DHCer 22:0

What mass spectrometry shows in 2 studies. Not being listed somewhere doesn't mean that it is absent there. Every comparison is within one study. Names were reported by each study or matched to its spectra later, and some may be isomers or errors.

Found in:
* epididymal adipose tissue (Mus musculus) — 1 study
* cerebral cortex (Mus musculus) — 1 study
* liver (Mus musculus) — 1 study
* skeletal muscle (Mus musculus) — 1 study